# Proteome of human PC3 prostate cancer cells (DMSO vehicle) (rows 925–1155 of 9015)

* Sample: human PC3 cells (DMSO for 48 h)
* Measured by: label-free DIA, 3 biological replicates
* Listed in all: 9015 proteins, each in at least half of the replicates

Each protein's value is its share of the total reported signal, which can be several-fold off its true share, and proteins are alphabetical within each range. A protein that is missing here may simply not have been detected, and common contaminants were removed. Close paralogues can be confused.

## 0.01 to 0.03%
gene	protein
ABCF2	ATP-binding cassette sub-family F member 2
ABHD10	Palmitoyl-protein thioesterase ABHD10, mitochondrial
ABHD14B	Putative protein-lysine deacylase ABHD14B
ACADVL	Very long-chain specific acyl-CoA dehydrogenase, mitochondrial
ACTL6A	Actin-like protein 6A
ACTR3	Actin-related protein 3
AFG3L2	Mitochondrial inner membrane m-AAA protease component AFG3L2
AHNAK2	Protein AHNAK2
ALDH3A2	Aldehyde dehydrogenase family 3 member A2
ANP32B	Acidic leucine-rich nuclear phosphoprotein 32 family member B
ANPEP	Aminopeptidase N
APEH	Acylamino-acid-releasing enzyme
APMAP	Adipocyte plasma membrane-associated protein
ARL6IP5	PRA1 family protein 3
ATP2A2	Sarcoplasmic/endoplasmic reticulum calcium ATPase 2
ATP6V1A	V-type proton ATPase catalytic subunit A
ATP6V1C1	V-type proton ATPase subunit C 1
BCL2L1	Bcl-2-like protein 1
BUD31	Protein BUD31 homolog
C11orf54	Ester hydrolase C11orf54
C11orf68	UPF0696 protein C11orf68
C1QBP	Complement component 1 Q subcomponent-binding protein, mitochondrial
CAB39	Calcium-binding protein 39
CALU	Calumenin
CAPG	Macrophage-capping protein
CARM1	Histone-arginine methyltransferase CARM1
CCAR2	Cell cycle and apoptosis regulator protein 2
CCDC47	PAT complex subunit CCDC47
CD55	Complement decay-accelerating factor
CD81	CD81 antigen
CDCP1	CUB domain-containing protein 1
CDK1	Cyclin-dependent kinase 1
CFL2	Cofilin-2
CHD4	Chromodomain-helicase-DNA-binding protein 4
CLNS1A	Methylosome subunit pICln
CNDP2	Cytosolic non-specific dipeptidase
CNN2	Calponin-2
COPS4	COP9 signalosome complex subunit 4
CPSF3	Cleavage and polyadenylation specificity factor subunit 3
CSDE1	Cold shock domain-containing protein E1
CSNK1A1	Casein kinase I isoform alpha
CSRP1	Cysteine and glycine-rich protein 1
CSTF2	Cleavage stimulation factor subunit 2
CTH	Cystathionine gamma-lyase
CTSD	Cathepsin D
CTTN	Src substrate cortactin
CYC1	Cytochrome c1, heme protein, mitochondrial
CYFIP1	Cytoplasmic FMR1-interacting protein 1
DCUN1D5	DCN1-like protein 5
DDX27	Probable ATP-dependent RNA helicase DDX27
DDX50	ATP-dependent RNA helicase DDX50
DNAJC11	DnaJ homolog subfamily C member 11
DPYSL3	Dihydropyrimidinase-related protein 3
DR1	Protein Dr1
DYNC1LI1	Cytoplasmic dynein 1 light intermediate chain 1
DYNLRB1	Dynein light chain roadblock-type 1
ECHS1	Enoyl-CoA hydratase, mitochondrial
EFHD2	EF-hand domain-containing protein D2
EIF1AX	Eukaryotic translation initiation factor 1A, X-chromosomal
EIF2AK2	Interferon-induced, double-stranded RNA-activated protein kinase
EIF3I	Eukaryotic translation initiation factor 3 subunit I
EIF3J	Eukaryotic translation initiation factor 3 subunit J
EIF3L	Eukaryotic translation initiation factor 3 subunit L
EIF3M	Eukaryotic translation initiation factor 3 subunit M
ELOB	Elongin-B
ERGIC1	Endoplasmic reticulum-Golgi intermediate compartment protein 1
ERH	Enhancer of rudimentary homolog
ETFB	Electron transfer flavoprotein subunit beta
FBN2	Fibrillin-2
FDPS	Farnesyl pyrophosphate synthase
FHL1	Four and a half LIM domains protein 1
FLOT1	Flotillin-1
FTO	Alpha-ketoglutarate-dependent dioxygenase FTO
FXR1	RNA-binding protein FXR1
GAMT	Guanidinoacetate N-methyltransferase
GAR1	H/ACA ribonucleoprotein complex subunit 1
GFPT1	Glutamine--fructose-6-phosphate aminotransferase [isomerizing] 1
GPHN	Gephyrin
HCFC1	Host cell factor 1
HDAC1	Histone deacetylase 1
HDGF	Hepatoma-derived growth factor
HGH1	Protein HGH1 homolog
HIBADH	3-hydroxyisobutyrate dehydrogenase, mitochondrial
HMGB2	High mobility group protein B2
HNRNPA0	Heterogeneous nuclear ribonucleoprotein A0
HSPA14	Heat shock 70 kDa protein 14
IDE	Insulin-degrading enzyme
IDH2	Isocitrate dehydrogenase [NADP], mitochondrial
IDH3B	Isocitrate dehydrogenase [NAD] subunit beta, mitochondrial
IDI1	Isopentenyl-diphosphate Delta-isomerase 1
IMMT	MICOS complex subunit MIC60
ITPA	Inosine triphosphate pyrophosphatase
JPT1	Jupiter microtubule associated homolog 1
KIF5B	Kinesin-1 heavy chain
KLC1	Kinesin light chain 1
KRR1	KRR1 small subunit processome component homolog
L2HGDH	L-2-hydroxyglutarate dehydrogenase, mitochondrial
LAD1	Ladinin-1
LAMP1	Lysosome-associated membrane glycoprotein 1
LAMTOR1	Ragulator complex protein LAMTOR1
LMAN2	Vesicular integral-membrane protein VIP36
LMO7	LIM domain only protein 7
LSM4	U6 snRNA-associated Sm-like protein LSm4
MBOAT7	Membrane-bound acylglycerophosphatidylinositol O-acyltransferase MBOAT7
MCM6	DNA replication licensing factor MCM6
MOGS	Mannosyl-oligosaccharide glucosidase
MRPL19	Large ribosomal subunit protein bL19m
MRPL41	Large ribosomal subunit protein mL41
MRPS9	Small ribosomal subunit protein uS9m
MRTO4	mRNA turnover protein 4 homolog
MSH6	DNA mismatch repair protein Msh6
MTARC1	Mitochondrial amidoxime-reducing component 1
MTREX	Exosome RNA helicase MTR4
NAA15	N-alpha-acetyltransferase 15, NatA auxiliary subunit
NAE1	NEDD8-activating enzyme E1 regulatory subunit
NAGK	N-acetyl-D-glucosamine kinase
NAPA	Alpha-soluble NSF attachment protein
NDRG1	Protein NDRG1
NDRG3	Protein NDRG3
NIT2	Omega-amidase NIT2
NMT1	Glycylpeptide N-tetradecanoyltransferase 1
NOP56	Nucleolar protein 56
NPC1	NPC intracellular cholesterol transporter 1
NSA2	Ribosome biogenesis protein NSA2 homolog
NUDCD3	NudC domain-containing protein 3
NUP93	Nuclear pore complex protein Nup93
NUTF2	Nuclear transport factor 2
OGA	Protein O-GlcNAcase
OGT	UDP-N-acetylglucosamine--peptide N-acetylglucosaminyltransferase 110 kDa subunit
PAFAH1B1	Platelet-activating factor acetylhydrolase IB subunit beta
PARG	Poly(ADP-ribose) glycohydrolase
PBDC1	Protein PBDC1
PBK	Lymphokine-activated killer T-cell-originated protein kinase
PCYOX1	Prenylcysteine oxidase 1
PDXK	Pyridoxal kinase
PFAS	Phosphoribosylformylglycinamidine synthase
PFDN1	Prefoldin subunit 1
PFDN6	Prefoldin subunit 6
PGM3	Phosphoacetylglucosamine mutase
PITRM1	Presequence protease, mitochondrial
PLOD2	Procollagen-lysine,2-oxoglutarate 5-dioxygenase 2
POLR2C	DNA-directed RNA polymerase II subunit RPB3
POP1	Ribonucleases P/MRP protein subunit POP1
PPID	Peptidyl-prolyl cis-trans isomerase D
PPP3CA	Protein phosphatase 3 catalytic subunit alpha
PPP6C	Serine/threonine-protein phosphatase 6 catalytic subunit
PRKAR2A	cAMP-dependent protein kinase type II-alpha regulatory subunit
PRPF40A	Pre-mRNA-processing factor 40 homolog A
PRPF6	Pre-mRNA-processing factor 6
PSAT1	Phosphoserine aminotransferase
PSMB3	Proteasome subunit beta type-3
PSMD14	26S proteasome non-ATPase regulatory subunit 14
PSMD3	26S proteasome non-ATPase regulatory subunit 3
PSMD7	26S proteasome non-ATPase regulatory subunit 7
PSMF1	Proteasome inhibitor PI31 subunit
PSMG1	Proteasome assembly chaperone 1
PSPC1	Paraspeckle component 1
PTDSS1	Phosphatidylserine synthase 1
PTK2	Focal adhesion kinase 1
PTTG1IP	Pituitary tumor-transforming gene 1 protein-interacting protein
PXN	Paxillin
PYCR1	Pyrroline-5-carboxylate reductase 1, mitochondrial
RAB18	Ras-related protein Rab-18
RABL6	Rab-like protein 6
RBM25	RNA-binding protein 25
RBMS2	RNA-binding motif, single-stranded-interacting protein 2
RCC2	Protein RCC2
RFC4	Replication factor C subunit 4
RIC8A	Chaperone Ric-8A
RPS15	Small ribosomal subunit protein uS19
RPS17	Small ribosomal subunit protein eS17
RPS20	Small ribosomal subunit protein uS10
RRP12	RRP12-like protein
RTCB	RNA-splicing ligase RtcB homolog
S100A6	Protein S100-A6
SCYL1	N-terminal kinase-like protein
SEC22B	Vesicle-trafficking protein SEC22b
SEPTIN11	Septin-11
SERBP1	SERPINE1 mRNA-binding protein 1
SF1	Splicing factor 1
SF3A1	Splicing factor 3A subunit 1
SFXN1	Sideroflexin-1
SGPL1	Sphingosine-1-phosphate lyase 1
SLC25A11	Mitochondrial 2-oxoglutarate/malate carrier protein
SLC25A13	Electrogenic aspartate/glutamate antiporter SLC25A13, mitochondrial
SMN1	Survival motor neuron protein
SMS	Spermine synthase
SNRNP200	U5 small nuclear ribonucleoprotein 200 kDa helicase
SNRPA1	U2 small nuclear ribonucleoprotein A'
SNRPB/SNRPN	Small nuclear ribonucleoprotein-associated proteins B and B'
SNRPD1	Small nuclear ribonucleoprotein Sm D1
SNX2	Sorting nexin-2
SNX3	Sorting nexin-3
SORD	Sorbitol dehydrogenase
SRPRB	Signal recognition particle receptor subunit beta
SRRT	Serrate RNA effector molecule homolog
SRSF10	Serine/arginine-rich splicing factor 10
STRAP	Serine-threonine kinase receptor-associated protein
STT3A	Dolichyl-diphosphooligosaccharide--protein glycosyltransferase subunit STT3A
STT3B	Dolichyl-diphosphooligosaccharide--protein glycosyltransferase subunit STT3B
SUCLG1	Succinate--CoA ligase [ADP/GDP-forming] subunit alpha, mitochondrial
TBCA	Tubulin-specific chaperone A
TBL3	Transducin beta-like protein 3
THOC2	THO complex subunit 2
THOC3	THO complex subunit 3
THRAP3	Thyroid hormone receptor-associated protein 3
TK1	Thymidine kinase, cytosolic
TMCO1	Calcium load-activated calcium channel
TMEM263	Transmembrane protein 263
TMOD3	Tropomodulin-3
TPMT	Thiopurine S-methyltransferase
TRA2B	Transformer-2 protein homolog beta
TRIP13	Pachytene checkpoint protein 2 homolog
TUBB2A	Tubulin beta-2A chain
UBE2C	Ubiquitin-conjugating enzyme E2 C
UBE2Z	Ubiquitin-conjugating enzyme E2 Z
UBQLN1	Ubiquilin-1
UFD1	Ubiquitin recognition factor in ER-associated degradation protein 1
UQCRB	Cytochrome b-c1 complex subunit 7
UQCRC2	Cytochrome b-c1 complex subunit 2, mitochondrial
USO1	General vesicular transport factor p115
USP7	Ubiquitin carboxyl-terminal hydrolase 7
USP9X	Ubiquitin carboxyl-terminal hydrolase 9X
VAPB	Vesicle-associated membrane protein-associated protein B/C
VDAC3	Non-selective voltage-gated ion channel VDAC3
WARS1	Tryptophan--tRNA ligase, cytoplasmic
WDR3	WD repeat-containing protein 3
XPNPEP1	Xaa-Pro aminopeptidase 1
YARS2	Tyrosine--tRNA ligase, mitochondrial
YBX1	Y-box-binding protein 1
ZFPL1	Zinc finger protein-like 1